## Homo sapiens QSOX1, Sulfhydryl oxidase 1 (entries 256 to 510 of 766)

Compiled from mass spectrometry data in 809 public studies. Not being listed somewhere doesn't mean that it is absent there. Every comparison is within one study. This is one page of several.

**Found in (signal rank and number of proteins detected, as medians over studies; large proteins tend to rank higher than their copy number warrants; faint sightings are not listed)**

* coronary artery smooth muscle cells	no. 2500 of 3800 (1 study)
* HL-60 cells	no. 2400 of 3700 (2 studies, 1200 to 3700)
* glioblastoma	no. 3700 of 8300 (2 studies, 3300 to 4100)
* osteoblasts	no. 3400 of 7100 (1 study)
* bronchial epithelial cells (Homo sapiens with Severe acute respiratory syndrome-related coronavirus)	no. 3000 of 5400 (1 study)
* iPSC-derived cardiomyocyte differentiation culture	no. 2700 of 4400 (1 study)
* kidney tubular epithelial cells	no. 3900 of 9200 (1 study)
* bone marrow mesenchymal stem cells	no. 3400 of 7100 (1 study)
* foreskin fibroblasts	no. 2900 of 4900 (2 studies, 1700 to 4000)
* nasal mucosa	no. 2600 of 4000 (1 study)
* pheochromocytoma cells	no. 2500 of 3600 (1 study)
* skin fibroblasts	no. 2700 of 4300 (4 studies, 1700 to 3200)
* proximal tubular epithelial cells	no. 3300 of 6400 (1 study)
* articular chondrocytes	no. 3500 of 7200 (1 study)
* MCF7 cells	no. 3400 of 6700 (12 studies, middle half 2800 to 4200)
* peripheral blood leukemia cells	no. 3100 of 5600 (2 studies, 3000 to 3300)
* BT-20 cells	no. 3800 of 8100 (1 study)
* JHOC-5 cells	no. 3500 of 6900 (2 studies, 1300 to 5600)
* THP-1 cells	no. 2900 of 4800 (5 studies, 2100 to 4400)
* kidney endothelial cells	no. 3900 of 8500 (1 study)
* ML-2 cells	no. 3300 of 5800 (1 study)
* LM2 cells	no. 3700 of 7400 (1 study)
* exocrine pancreas	no. 3300 of 5800 (2 studies)
* DLD-1 cells	no. 4100 of 8900 (3 studies, 2600 to 5600)
* nasal epithelium ALI culture	no. 2900 of 4300 (1 study)
* HAP1 cells	no. 4000 of 8200 (2 studies, 2700 to 5300)
* kidney	no. 3500 of 6400 (1 study)
* cultured adipocytes	no. 3400 of 6000 (1 study)
* cardiac endothelial cells	no. 4000 of 8400 (1 study)
* melanoma	no. 3800 of 7300 (3 studies, 2400 to 4100)
* medulloblastoma	no. 4000 of 8200 (1 study)
* SIG-M5 cells	no. 3400 of 5800 (1 study)
* hESC-derived organoids	no. 3700 of 7200 (1 study)
* dental pulp stem cells	no. 2900 of 4400 (1 study)
* dermal lymphatic endothelial cells	no. 3000 of 4600 (1 study)
* temporal artery	no. 2900 of 4200 (1 study)
* medulloblastoma tumor	no. 4000 of 8300 (1 study)
* T47D cells	no. 3700 of 6900 (1 study)
* lung microvascular endothelial cells	no. 3000 of 4600 (1 study)
* dermal fibroblasts	no. 3400 of 5900 (5 studies, 2100 to 3900)
* embryonic stem cells	no. 4300 of 9000 (3 studies, 2100 to 6200)
* PSN1 cells	no. 4300 of 8900 (1 study)
* kidney tubules	no. 3200 of 5000 (1 study)
* giant cell tumor of bone cells	no. 3800 of 7000 (1 study)
* endothelial cells	no. 3000 of 4300 (1 study)
* mesangial cells	no. 3700 of 6800 (1 study)
* Panc 10.05 cells	no. 3400 of 5500 (1 study)
* Flp-In T-REx 293 cells	no. 4100 of 8300 (1 study)
* OV81.2 cells	no. 3900 of 7200 (1 study)
* lung endothelial cells	no. 4200 of 8500 (1 study)
* LNCaP cells	no. 3600 of 6300 (5 studies, 1200 to 4600)
* lymphoma cell lines	no. 4400 of 9100 (1 study)
* urinary bladder	no. 3100 of 4600 (1 study)
* kidney tubulointerstitium	no. 3800 of 6800 (1 study)
* iPSC-derived midbrain progenitor cells	no. 3800 of 6700 (1 study)
* HFFF2 cells	no. 3800 of 6700 (1 study)
* SW1990 cells	no. 3900 of 7000 (1 study)
* BT-549 cells	no. 3900 of 7000 (1 study)
* urothelial cells (Homo sapiens with BK polyomavirus)	no. 4100 of 7500 (1 study)
* HFFF2 cells (Homo sapiens with Human betaherpesvirus 5)	no. 3900 of 6800 (1 study)
* SKM-1 cells	no. 3600 of 6000 (1 study)
* brain	no. 3700 of 6300 (1 study)
* SUM159PT cells	no. 3900 of 6800 (2 studies)
* BJ-5ta cells	no. 3800 of 6400 (1 study)
* KBM-7 cells	no. 4200 of 7500 (1 study)
* Panc-1 cells	no. 4000 of 6800 (4 studies, 2100 to 5200)
* urothelial cells	no. 4200 of 7500 (1 study)
* BLM cells	no. 4200 of 7700 (1 study)
* K562 cells	no. 4100 of 7300 (3 studies, 3800 to 4900)
* peripheral blood mononuclear cells	no. 3800 of 6300 (3 studies, 3300 to 4100)
* AML cells	no. 4000 of 6600 (1 study)
* MM1 cells	no. 3700 of 5900 (1 study)
* fibroblasts (Homo sapiens with Murine respirovirus)	no. 4200 of 7300 (1 study)
* aortic endothelial cells	no. 4500 of 8600 (1 study)
* LS180 cells	no. 5100 of 11000 (1 study)
* astrocytes (Homo sapiens with Severe acute respiratory syndrome coronavirus 2)	no. 3700 of 5600 (1 study)
* OCI-AML3 cells	no. 3900 of 6000 (1 study)
* liver sinusoidal endothelial cells	no. 4100 of 6800 (1 study)
* left ventricle	no. 3900 of 6200 (3 studies, 3000 to 4000)
* luminal progenitor cells	no. 3800 of 5800 (1 study)
* U2OS cells	no. 4800 of 9000 (2 studies)
* CD4+ T cells	no. 4400 of 7700 (1 study)
* SW620 cells	no. 4200 of 7000 (2 studies, 3700 to 4700)
* HaCaT cells	no. 4600 of 8100 (2 studies, 3900 to 5200)
* KM12 cells	no. 4200 of 6700 (1 study)
* iPSC-derived macrophages	no. 4800 of 9100 (1 study)
* HaCaT cells (Homo sapiens with Human alphaherpesvirus 1)	no. 4100 of 6600 (1 study)
* astrocytes (Homo sapiens with Human immunodeficiency virus 1 with Severe acute respiratory syndrome coronavirus 2)	no. 3800 of 5600 (1 study)
* KM12C cells	no. 4200 of 6800 (1 study)
* iPSC-derived cardiomyocytes	no. 4700 of 8500 (2 studies, 3700 to 5700)
* astrocytes	no. 3800 of 5600 (1 study)
* embryoid bodies	no. 5100 of 9500 (1 study)
* OCI-AML5 cells	no. 4000 of 5900 (1 study)
* OCI-AML2 cells	no. 4000 of 6100 (1 study)
* pericytes	no. 4200 of 6500 (1 study)
* PL-21 cells	no. 3900 of 5700 (1 study)
* jejunal enterocytes	no. 4100 of 6200 (1 study)
* NB4 cells	no. 4000 of 6000 (1 study)
* pericytes (Homo sapiens with Severe acute respiratory syndrome coronavirus 2)	no. 4200 of 6500 (1 study)
* osteosarcoma cells	no. 4400 of 7100 (1 study)
* MDA-MB-468 cells	no. 5400 of 11000 (1 study)
* HFFF-TERT fibroblasts (Homo sapiens with Human betaherpesvirus 5)	no. 4400 of 7000 (2 studies, 3900 to 4800)
* pericytes (Homo sapiens with Human immunodeficiency virus 1 with Severe acute respiratory syndrome coronavirus 2)	no. 4200 of 6500 (1 study)
* A-498 cells	no. 4500 of 7400 (1 study)
* BE(2)-C cells	no. 4600 of 7400 (1 study)
* Caco-2 cells (Homo sapiens with Severe acute respiratory syndrome coronavirus 2)	no. 4600 of 7400 (1 study)
* iPSC-derived neurons	no. 4600 of 7300 (2 studies, 3700 to 5600)
* HepG2 cells	no. 4900 of 8200 (4 studies, 4400 to 6200)
* SH-SY5Y cells	no. 4900 of 8000 (6 studies, 3500 to 5600)
* gastric cancer cell lines	no. 4700 of 7500 (1 study)
* KM12SM cells	no. 4500 of 6700 (1 study)
* KYSE-270 cells	no. 5000 of 8300 (1 study)
* HEK293 cells	no. 5200 of 8800 (4 studies, 2600 to 7100)
* mammary xenograft tumor (Homo sapiens with Mus musculus)	no. 5000 of 8100 (1 study)
* MCF10A cells	no. 5100 of 8400 (2 studies, 4600 to 5600)
* HEK293T cells	no. 5200 of 8600 (2 studies, 5000 to 5400)
* induced pluripotent stem cells	no. 5000 of 7800 (9 studies, middle half 3800 to 5300)
* MD55A3 cells	no. 5000 of 7700 (1 study)
* SK-MEL-28 cells	no. 6000 of 11000 (1 study)
* A431 cells	no. 5100 of 7900 (1 study)
* HCT116 cells	no. 6000 of 11000 (1 study)
* MV4-11 cells	no. 5000 of 7400 (3 studies, 2300 to 5500)
* SW1463 cells	no. 5400 of 8600 (1 study)
* WM239A cells	no. 5000 of 7200 (1 study)
* leukemic stem/progenitor cells	no. 5300 of 7800 (1 study)
* renal proximal tubular epithelial cells	no. 5200 of 7500 (1 study)
* renal proximal tubular epithelial cells (Homo sapiens with BK polyomavirus)	no. 5200 of 7500 (1 study)
* LPS141 cells	no. 5400 of 8200 (1 study)
* cultured cancer cells	no. 5600 of 8300 (1 study)
* SNU-C5 cells	no. 5500 of 8000 (1 study)
* lentoid bodies	no. 5800 of 8700 (1 study)
* SW480 cells	no. 5700 of 8500 (3 studies, 2900 to 5800)
* NCI-H929 cells	no. 5800 of 8500 (1 study)
* JJN-3 cells	no. 5800 of 8400 (1 study)
* SNU-C5 cells (Homo sapiens with Escherichia coli)	no. 6000 of 9100 (1 study)
* Huh7 cells	no. 6300 of 9800 (3 studies, 4900 to 6800)
* prefrontal cortex	no. 5900 of 8500 (1 study)
* T-REx-293 cells	no. 6100 of 8900 (1 study)

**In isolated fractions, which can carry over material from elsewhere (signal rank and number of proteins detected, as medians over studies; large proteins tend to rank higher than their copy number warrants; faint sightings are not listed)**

* WI-26 fibroblasts, culture medium	no. 2 of 2000 (1 study)
* HCC4011 cells, culture medium	no. 6 of 850 (1 study)
* colorectal cancer organoids, culture medium	no. 15 of 3700 (1 study)
* MDA-MB-231 cells, culture medium	no. 14 of 2300 (4 studies, 9 to 220)
* dental pulp stem cells, culture medium	no. 16 of 2300 (1 study)
* HCC4006 cells, culture medium	no. 10 of 850 (1 study)
* RPE-1 cells, culture medium	no. 7 of 410 (1 study)
* HEK293T cells, culture medium	no. 15 of 1600 (1 study)
* ASC52telo cells, extracellular vesicles	no. 25 of 3700 (1 study)
* stem cells from human exfoliated deciduous teeth, culture medium	no. 20 of 2100 (1 study)
* fibroblasts, culture medium	no. 12 of 510 (2 studies, 11 to 12)
* hTERT-RPE1 cells, culture medium	no. 12 of 540 (1 study)
* cancer-associated fibroblasts, culture medium	no. 26 of 2300 (2 studies, 21 to 31)
* nasal epithelial cells, mucus	no. 36 of 4000 (1 study)
* mesenchymal stromal cells, extracellular vesicles	no. 27 of 2200 (1 study)
* HUVEC, culture medium	no. 34 of 3100 (1 study)
* MDA-MB-468 cells, culture medium	no. 31 of 2400 (1 study)
* IMR-90 cells, culture medium	no. 11 of 270 (1 study)
* SUIT-2 cells, culture medium	no. 32 of 1900 (1 study)
* MCF-7 cells, extracellular vesicles	no. 36 of 2300 (2 studies, 29 to 42)
* DiFi cells, supermeres	no. 25 of 1100 (2 studies, 14 to 36)
* bronchial epithelial cells, mucus	no. 49 of 4000 (1 study)
* brain microvascular endothelial cells, extracellular vesicles	no. 38 of 2200 (2 studies, 35 to 40)
* SW1573 cells, culture medium	no. 25 of 970 (1 study)
* RKO cells, culture medium	no. 38 of 2200 (1 study)
* NB-19 cells, culture medium	no. 23 of 750 (1 study)
* HEK293 cells, culture medium	no. 44 of 2500 (1 study)
* mesenchymal stem cells, culture medium	no. 28 of 950 (1 study)
* A431 cells, culture medium	no. 32 of 1100 (1 study)
* PANC-1 cells, culture medium	no. 38 of 1600 (3 studies, 6 to 62)
* 1411H cells, culture medium	no. 30 of 990 (1 study)
* colorectal cancer cell lines, culture medium	no. 61 of 4100 (1 study)
* Kelly cells, culture medium	no. 27 of 690 (1 study)
* LS1034 cells, culture medium	no. 78 of 5700 (1 study)
* bone marrow mesenchymal stromal cells, culture medium	no. 47 of 1900 (1 study)
* H3255 cells, culture medium	no. 31 of 840 (1 study)
* SW480 cells, culture medium	no. 67 of 3700 (2 studies, 40 to 94)
* H1975 cells, culture medium	no. 34 of 920 (2 studies, 7 to 61)
* MIA PaCa-2 cells, culture medium	no. 59 of 2500 (3 studies, 6 to 71)
* H1703 cells, culture medium	no. 39 of 1100 (1 study)
* HS-5 cells, culture medium	no. 52 of 1900 (1 study)
* adipose-derived stem cells, culture medium	no. 33 of 700 (1 study)
* adipose-derived mesenchymal stromal cells, culture medium	no. 37 of 870 (4 studies, 31 to 81)
* HT-29 cells, culture medium	no. 64 of 2200 (1 study)
* bronchial epithelial cells, apical secretome	no. 33 of 500 (1 study)
* H1650 cells, culture medium	no. 40 of 730 (1 study)
* H522 cells, culture medium	no. 53 of 1300 (1 study)
* amniotic mesenchymal stem cells, culture medium	no. 47 of 970 (1 study)
* JEG-3 cells, extracellular vesicles (Homo sapiens with Zika virus)	no. 61 of 1600 (1 study)
* breast cancer cell lines, culture medium	no. 58 of 1500 (1 study)
* pancreatic cancer cell lines, culture medium	no. 86 of 2900 (2 studies, 57 to 120)
* induced pluripotent stem cells, culture medium	no. 63 of 1600 (1 study)
* COLO 205 cells, culture medium	no. 75 of 2200 (1 study)
* lung cancer cell lines, culture medium	no. 100 of 4100 (1 study)
* cardiac progenitor cells, extracellular vesicles	no. 53 of 1100 (1 study)
* A549 cells, culture medium	no. 62 of 1400 (3 studies, 49 to 83)
* LN-18 cells, culture medium	no. 38 of 510 (1 study)
* H2228 cells, culture medium	no. 63 of 1300 (1 study)
* prostate cancer cells, culture medium	no. 110 of 3600 (2 studies, 64 to 150)
* HNSCC cell lines, culture medium	no. 99 of 3000 (1 study)
* bone marrow mesenchymal stem cells, culture medium	no. 51 of 760 (2 studies, 29 to 73)
* U251 cells, culture medium	no. 28 of 200 (1 study)
* pericardial fluid, depleted of abundant proteins	no. 39 of 380 (1 study)
* HBEC34-KT cells, culture medium	no. 75 of 1400 (1 study)
* LNCaP cells, extracellular vesicles	no. 130 of 3800 (1 study)
* 3D bone model, culture medium	no. 100 of 2300 (1 study)
* JEG-3 cells, extracellular vesicles	no. 87 of 1600 (1 study)
* AsPC-1 cells, culture medium	no. 80 of 1300 (1 study)
* adipocytes, culture medium	no. 87 of 1600 (1 study)
* Wharton's jelly mesenchymal stem cells, culture medium	no. 24 of 120 (1 study)
* pancreatic ductal adenocarcinoma cells, secretome	no. 120 of 3100 (1 study)
* iPSC-derived cardiomyocytes, culture medium	no. 87 of 1500 (1 study)
* endometrial stromal cells, culture medium	no. 56 of 620 (1 study)
* pancreatic stellate cells, culture medium	no. 100 of 2100 (1 study)
* HCT116 cells, culture medium	no. 110 of 2400 (2 studies, 96 to 130)
* HT-29 cells, extracellular vesicles	no. 120 of 2300 (1 study)
* dermal fibroblasts, culture medium	no. 96 of 1500 (2 studies, 33 to 160)
* LN-229 cells, culture medium	no. 35 of 200 (1 study)
* BxPC-3 cells, culture medium	no. 130 of 2600 (1 study)
* Man-13 embryonic stem cells, culture medium	no. 120 of 2300 (1 study)
* HCC4018 cells, culture medium	no. 100 of 1500 (1 study)
* amniotic fluid, extracellular vesicles	no. 150 of 3400 (3 studies, 52 to 190)
* myotubes, culture medium	no. 140 of 2500 (1 study)
* adipose-derived mesenchymal stem cells, culture medium	no. 47 of 270 (1 study)
* HPDE cells, culture medium	no. 130 of 2000 (1 study)
* keratinocytes, culture medium	no. 110 of 1400 (2 studies, 51 to 170)
* KM12L4a cells, culture medium	no. 160 of 2700 (1 study)
* spinal microtissues, culture medium	no. 90 of 830 (1 study)
* LN-308 cells, culture medium	no. 100 of 1100 (1 study)
* HPDE H6c7 cells, culture medium	no. 72 of 510 (1 study)
* cancer-associated myofibroblasts, culture medium	no. 100 of 1000 (1 study)
* brain microvascular endothelial cells, culture medium	no. 140 of 1700 (1 study)
* iPSC-derived astrocytes, culture medium	no. 190 of 3100 (1 study)
* glioblastoma cells, culture medium	no. 160 of 2300 (2 studies, 87 to 240)
* T98G cells, culture medium	no. 74 of 450 (1 study)
* amniotic fluid, depleted of abundant proteins (Homo sapiens with Human cytomegalovirus)	no. 110 of 960 (1 study)
* mesenchymal stromal cells, culture medium	no. 44 of 150 (1 study)
* hBMSC-TERT cells, culture medium	no. 48 of 180 (1 study)
* DiFi cells, extracellular nanoparticles	no. 130 of 1300 (1 study)
* pancreatic cancer stem cells, culture medium	no. 140 of 1400 (1 study)
* SW480 cells, extracellular vesicles	no. 170 of 2000 (1 study)
* U937-derived macrophages, culture medium	no. 50 of 180 (1 study)
* IGR37 cells, insoluble secretome fraction	no. 81 of 420 (1 study)
* articular cartilage explants, culture medium	no. 88 of 460 (1 study)
* blood plasma, bead-enriched proteins	no. 66 of 240 (1 study)
* amniotic epithelial cells, culture medium	no. 130 of 890 (1 study)
* osteochondral explant culture medium, culture medium	no. 93 of 450 (1 study)
* AC16 cells, extracellular vesicles	no. 200 of 2000 (1 study)
* primary NK cells, extracellular vesicles	no. 190 of 1700 (1 study)
* cerebrospinal fluid, extracellular vesicles	no. 160 of 1300 (1 study)
* MRC-5 cells, extracellular vesicles	no. 140 of 860 (2 studies, 27 to 250)
* blood vessel organoids, secretome	no. 110 of 510 (1 study)
* cerebrospinal fluid, bead-enriched fraction	no. 140 of 880 (1 study)
* pancreatic cancer cells, culture medium	no. 170 of 1300 (1 study)
* MDA-MB-231 cells, extracellular vesicles	no. 190 of 1600 (2 studies, 130 to 240)
* CD4+ T cells, cell surface	no. 99 of 420 (1 study)
* U937 cells, culture medium	no. 220 of 2100 (1 study)